Title: Homo sapiens MAPK regulated corepressor interacting protein 2 (MCRIP2)

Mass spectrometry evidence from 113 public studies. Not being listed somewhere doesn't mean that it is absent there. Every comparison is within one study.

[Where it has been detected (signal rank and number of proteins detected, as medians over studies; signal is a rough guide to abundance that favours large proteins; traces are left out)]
- jejunal enteroids; rank 1500 of 6700 (1 study)
- jejunal mucosa; rank 2300 of 6400 (1 study)
- MV4-11 cells; rank 2100 of 5600 (2 studies, 1700 to 2600)
- MOLM-13 cells; rank 1600 of 2300 (1 study)
- SK-N-BE(2) cells; rank 2900 of 7600 (1 study)
- OCI-AML3 cells; rank 2200 of 4300 (1 study)
- SK-N-BE(2)-C cells; rank 2400 of 4700 (1 study)
- LM3 cells; rank 2500 of 5300 (1 study)
- GSC456 glioblastoma stem cells; rank 3100 of 7000 (1 study)
- jejunal enterocytes; rank 2900 of 6200 (1 study)
- SK-MEL-2 cells; rank 3100 of 6600 (1 study)
- RKO cells; rank 3200 of 7300 (3 studies, 2700 to 4200)
- 22Rv1 cells; rank 2900 of 5400 (2 studies, 2300 to 3500)
- T-REx-293 cells; rank 3900 of 8900 (1 study)
- HMy2.C1R cells; rank 3700 of 7700 (1 study)
- HEK293T cells; rank 3500 of 6300 (4 studies, 1600 to 6400)
- SK-MEL-239 cells; rank 3100 of 4700 (1 study)
- HCT116 cells; rank 4100 of 8300 (3 studies, 3700 to 6700)
- THP-1 cells; rank 3400 of 5500 (2 studies, 2500 to 4300)
- soleus muscle; rank 3500 of 5800 (1 study)
- Kasumi-1 cells; rank 3100 of 4500 (1 study)
- MCF-7 cells; rank 4200 of 7800 (5 studies, 2100 to 5500)
- MD55A3 cells; rank 4200 of 7700 (1 study)
- LNCaP cells; rank 4300 of 7800 (2 studies, 4200 to 4300)
- KM12 cells; rank 4000 of 6700 (1 study)
- granulosa cells; rank 3700 of 5700 (1 study)
- SU.86.86 cells; rank 4400 of 7900 (1 study)
- induced pluripotent stem cells; rank 4400 of 7900 (4 studies, 3700 to 5500)
- A431 cells; rank 4500 of 8000 (2 studies, 4200 to 4900)
- HT-29 cells; rank 4400 of 7500 (1 study)
- VCaP cells; rank 4400 of 7100 (1 study)
- T47D cells; rank 4100 of 5900 (1 study)
- A2780 cells; rank 4700 of 7600 (2 studies, 4400 to 4900)
- NCI-H2030 cells; rank 4800 of 7900 (1 study)
- KYSE-270 cells; rank 4900 of 8300 (1 study)
- lymphoma cell lines; rank 5200 of 9100 (1 study)
- K562 cells; rank 4800 of 7700 (3 studies, 4700 to 4800)
- MelJuSo cells; rank 4500 of 6700 (1 study)
- TT cells; rank 5000 of 8100 (1 study)
- KM12C cells; rank 4600 of 6800 (1 study)
- HepG2 cells; rank 4800 of 7600 (4 studies, 4000 to 5000)
- microglia; rank 4700 of 7200 (1 study)
- PANC-1 cells; rank 5200 of 8500 (2 studies, 4600 to 5800)
- Huh7 cells; rank 5100 of 8200 (5 studies, 4200 to 7100)
- HAP1 cells; rank 5200 of 8500 (2 studies, 4900 to 5600)
- PC-3 cells; rank 5200 of 8300 (2 studies, 5100 to 5200)
- LP-1 cells; rank 5100 of 8100 (1 study)
- NCI-H660 cells; rank 5500 of 9500 (1 study)
- KBM-7 cells; rank 5000 of 7500 (1 study)
- HEK293 cells; rank 5000 of 7700 (1 study)
- BLM cells; rank 5000 of 7700 (1 study)
- SW480 cells; rank 5200 of 8200 (2 studies, 5000 to 5400)
- OPM-2 cells; rank 5200 of 8100 (1 study)
- SW620 cells; rank 4900 of 7200 (1 study)
- NCI-H1975 cells; rank 5200 of 7900 (1 study)
- Huh7 cells (Homo sapiens with Severe acute respiratory syndrome coronavirus 2); rank 5100 of 7600 (1 study)
- HEK293 Flp-In cells; rank 5300 of 8400 (1 study)
- prostate cancer cells; rank 5800 of 9600 (1 study)
- cultured cancer cells; rank 5400 of 8300 (1 study)
- BE(2)-C cells; rank 5100 of 7400 (1 study)
- HaCaT cells; rank 5400 of 8400 (1 study)
- trophectoderm-like cells; rank 5600 of 8600 (1 study)
- SW1463 cells; rank 5800 of 8600 (1 study)
- PSN1 cells; rank 5900 of 8900 (1 study)
- SK-MEL-28 cells; rank 7100 of 11000 (1 study)
- LS180 cells; rank 7500 of 11000 (1 study)

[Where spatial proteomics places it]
- ribosome; Flp-In 293 cells, CFBE41o- cells

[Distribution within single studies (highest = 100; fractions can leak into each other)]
- haematopoietic and lymphoid cancer cell lines 100, prostate cancer cell lines 92, soft tissue cancer cell lines 75, stomach cancer cell lines 72, down to biliary tract cancer cell lines 17
- LCC2 cells 100, SK-BR-3 cells 64, HCC1954 cells 60, HCC1937 cells 59, down to HCC70 cells 39
- HCC1937 cells 100, MDA-MB-453 cells 94, SUM185PE cells 92, HCC2157 cells 78, down to HCC1599 cells 44
- HuH-1 cells 100, PLC/PRF/5 cells 91, HepG2 cells 90, HuH-6 cells 87, down to SNU-182 cells 2
- HuH-1 cells 100, PLC/PRF/5 cells 90, HepG2 cells 89, Huh-6 cells 86, down to SNU-182 cells 2

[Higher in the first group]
- human A375 melanoma cells | gemcitabine (20 nM, 24 h) vs untreated | 1.7x (n=3)
- primary B cells isolated from human peripheral blood and cultured | EBV infection (2 days) vs uninfected | 6.5x (n=3)
- primary B cells isolated from human peripheral blood and cultured | EBV infection (4 days) vs uninfected | 11x (n=3)
- primary B cells isolated from human peripheral blood and cultured | EBV infection (7 days) vs uninfected | 11x (n=3)
- primary B cells isolated from human peripheral blood and cultured | EBV infection (14 days) vs uninfected | 10x (n=3)
- primary B cells isolated from human peripheral blood and cultured | EBV infection (28 days) vs uninfected | 8.8x (n=3)
- adipocytes differentiated in culture from stromal vascular fraction cells of human subcutaneous adipose tissue | rosiglitazone vs solvent control | quantified only in rosiglitazone (n=7)
- proliferative early-passage human IMR90 lung fibroblasts | Inflachromene (5 days) vs untreated | 3.2x (n=3)
- human induced pluripotent stem cells 201B7 vs human dermal fibroblasts HDF1388 in culture | iPSC 201B7 vs parental dermal fibroblasts | quantified only in iPSC (n=3)
- human Ff-I01 iPSCs differentiated into hepatocyte-like cells in 2D culture | day 21 of differentiation vs day 0 iPSCs | 1.7x (n=3)
- human K029A melanoma cells | pitavastatin plus GGPP vs pitavastatin alone, in BRAF-inhibitor resistant cells | 1.5x (n=3)
- human K562 chronic myeloid leukemia cells and their imatinib-resistant derivative ImR | imatinib-resistant ImR vs parental K562, both drug-free | 6.1x (n=4)
- human OCI-Ly18 diffuse large B cell lymphoma cells | EZH2 inhibitor vs DMSO | 2.7x (n=4)
- human OCI-Ly18 diffuse large B cell lymphoma cells | DOT1L inhibitor plus EZH2 inhibitor vs DMSO | 2.2x (n=4)
- in vitro differentiated human SGBS adipocytes | rosiglitazone vs DMSO (4 days) | 3.5x (n=4)
- in vitro differentiated human SGBS adipocytes | 10 µM TBBPS vs DMSO (4 days) | 2.4x (n=4)
- in vitro differentiated human SGBS adipocytes | 10 µM TCBPS vs DMSO (4 days) | 2.8x (n=4)
- in vitro differentiated human SGBS adipocytes | rosiglitazone vs DMSO (8 days) | 3.4x (n=3); this study has 2 more such comparisons
- human VCaP prostate cancer cells after 2 days in hormone-deprived medium | 1 nM R1881 for 28 h vs DMSO | 1.7x (n=3)

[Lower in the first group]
- human 22Rv1 prostate cancer cells | PeS-9 (4 µM, 48 h) vs DMSO vehicle | 1.8x (n=3)
- human acute myeloid leukaemia cells | TGS1 knockdown vs control shRNA | 1.7x (n=3)
- differentiated polarized monolayers of human ARPE-19 cells | LPS (24 h) vs untreated | 1.4x (n=3)
- 10-week cortical organoids differentiated from human induced pluripotent stem cells vs human induced pluripotent stem cells (UCLiOO017-A-1 line) | cortical organoids (IDMA medium) vs undifferentiated iPSCs | quantified only in iPSC (n=3)
- cultured human cells | covalent PIN1 inhibitor CL41 vs DMSO | 1.6x (n=2)
- cultured human cells | covalent PIN1 inhibitor CL71 vs DMSO | 1.5x (n=2)
- cultured human cells (FamC set) | Torin vs DMSO | 1.6x (n=4)
- cultured human cells (FamB set) | Torin vs DMSO | 1.9x (n=4)
- embryoid bodies differentiated from human H9 embryonic stem cells vs human H9 embryonic stem cells | embryoid body differentiation vs undifferentiated stem cells | 2.1x (n=3)
- embryoid bodies differentiated from human HS980 embryonic stem cells vs human HS980 embryonic stem cells | embryoid body differentiation vs undifferentiated stem cells | 3.1x (n=3)
- FACS-sorted erythroid cells from in vitro differentiation of human CD34+ hematopoietic stem and progenitor cells | polychromatophilic stage vs late basophilic stage | 2.9x (n=4)
- proliferative early-passage human IMR90 lung fibroblasts | serum starvation (0.01% FBS, 1 day) vs complete medium | 2x (n=3)
- induced hepatocytes differentiated from human iPSCs in culture vs human induced pluripotent stem cells | induced hepatocytes vs iPSCs, both control | 2.2x (n=5)
- human iPSC-derived cells carrying doxycycline-inducible NGN2, cultured feeder-free | day 7 of neuronal induction vs undifferentiated iPSCs | quantified only in iPSC (n=3)
- human iPSC-derived cells carrying doxycycline-inducible NGN2, cultured feeder-free | day 14 of neuronal induction vs undifferentiated iPSCs | quantified only in iPSC (n=3)
- human K029A melanoma cells | pitavastatin (24 h) vs DMSO, in BRAF-inhibitor resistant cells | 1.4x (n=3)
- human LNCaP cells | compound T (48 h) vs DMSO | 1.9x (n=3)
- human MCF7 breast cancer cells | STARD7 shRNA knockdown vs control shRNA | 2.3x (n=3)
- human MCF7 breast cancer cells | long-term estrogen-deprived (LTED) vs parental, both serum-starved and unstimulated | 1.6x (n=3)
- human MCF7 breast cancer cells | long-term estrogen-deprived (LTED) cells in their own estrogen-free medium vs parental cells in normal medium | 1.6x (n=3)
- human MCF7 breast cancer cells | long-term estrogen deprivation vs parental regular medium | 2.5x (n=3)
- human MM.1S multiple myeloma cells | YKL-06-102 (24 h) vs DMSO | 1.7x (n=2)
- human MM1.S multiple myeloma cells | dexamethasone plus spironolactone 10 µM vs solvent control | 1.6x (n=4)
- human MM.1S multiple myeloma cells | E14 (1 µM, 18 h) vs DMSO | 1.5x (n=4)
- human MOLM-14 acute myeloid leukemia cells | 100 nM crenolanib vs DMSO control | 1.9x (n=3)
- human pancreatic ductal adenocarcinoma cells | sotorasib plus JWJ-01-306 vs sotorasib alone (3 days) | 2.1x (n=3)
- human pancreatic ductal adenocarcinoma cells | sotorasib (5 days) vs DMSO | 4.1x (n=3)
- human pancreatic ductal adenocarcinoma cells | JWJ-01-306 (5 days) vs DMSO | 3.2x (n=3)
- human PaTu-8902 pancreatic cancer cells | 500 nM brequinar (7 days) vs DMSO | 1.5x (n=3)
- human PaTu-8902 pancreatic cancer cells | 5 uM brequinar (7 days) vs DMSO | 2.4x (n=3)
- human PaTu-8988T pancreatic cancer cells | 5 uM brequinar (24 h) vs DMSO | 1.9x (n=3)
- primary human hepatocytes in culture | diclofenac (6 h) vs untreated | 4.4x (n=3)
- human SEM B-cell acute lymphoblastic leukemia cells carrying an auxin-inducible degron on CTCF | CTCF degradation by IAA (48 h) vs untreated | 1.5x (n=3)
- in vitro differentiated human SGBS adipocytes | 10 µM TBBPA vs DMSO (8 days) | 3x (n=4)
- in vitro differentiated human SGBS adipocytes | 10 µM TCBPA vs DMSO (8 days) | 2x (n=4)
- human SUM159 breast cancer cells | MZ1-resistant vs parental | 4.2x (n=4)
- human SW1222 colorectal cancer cells | hypoxia vs normoxia, both at pH 7.4 | 3x (n=3)
- human SW1222 colorectal cancer cells | hypoxia vs normoxia, both at pH 6.4 | 2.8x (n=3)
- PMA-differentiated human THP-1 macrophages vs human THP-1 cells | PMA-differentiated M0 macrophages vs undifferentiated THP-1 monocytes | 1.5x (n=3)
- human naive pluripotent stem cells differentiated in 2D culture toward trophectoderm | 2% DMSO vs N2B27 medium without DMSO | 1.8x
- chromatin fraction of human U2OS cells | H2O2 (60 min) vs untreated | quantified only in untreated (n=4)

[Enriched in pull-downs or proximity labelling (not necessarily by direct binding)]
- anti-FLAG pull-downs from human HEK Flp-In T-REx 293 cells | N-terminally FLAG-HA-tagged FAM98A pull-down vs parental cells without construct | 2.7x (n=3)
- anti-Strep pull-downs from human HEK293 Flp-In T-REx cells inducibly expressing SH-tagged bait | SH-SZT2 pull-down (starved) vs SH-GFP pull-down | quantified only in SZT2 starved (n=6)
- streptavidin pull-downs of APEX2-labelled proteins from human HEK293 cells expressing APEX2-fused constructs | wild-type TTP-APEX2 pull-down vs GFP-APEX2 pull-down | 3.3x (n=3)
- streptavidin pull-downs of biotinylated proteins from human HEK293T cells | APEX2-HspB2 with equimolar HspB3 vs APEX2-NLS control | quantified only in HspB2 + HspB3 equimolar (n=2)
- streptavidin pull-downs of biotinylated proteins from human HEK293T cells expressing BioID-Myc constructs | BioID-Myc-EYA4 pull-down vs BioID-Myc alone | 4.8x (n=4)
- streptavidin pull-downs of APEX2-labelled proteins from doxycycline-induced human HEK293T cells expressing APEX2 fusion constructs | wild-type TTP-APEX2 pull-down vs GFP-APEX2 control | 4.2x (n=3)
- anti-GFP nanobody pull-downs from nuclear extracts of human U2OS cells | YFP-PML pull-down vs wild-type control pull-down, both untreated | quantified only in YFP-PML untreated (n=4)

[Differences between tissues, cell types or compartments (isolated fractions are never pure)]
- Homo sapiens | HepG2 cells vs PH5CH hepatocytes | 1.8x higher (n=3)
- Homo sapiens | HLE cells vs PH5CH hepatocytes | 8.5x lower (n=3)

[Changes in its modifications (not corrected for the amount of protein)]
- S78 phosphorylation (Q9BUT9): human ML-1 cells | 10% serum (10 min) vs untreated | 15x higher (n=4)
- S80 phosphorylation (Q9BUT9): human ML-1 cells | 10% serum (10 min) vs untreated | 65x lower (n=4)
- S82 phosphorylation (Q9BUT9): human A549 cells | HBSS starvation (1 h) vs fed DMEM | 5x higher (n=6)
- S82 phosphorylation (Q9BUT9): left ventricle myocardium of adult humans | advanced heart failure vs non-failing control | 1.5x lower (n=8)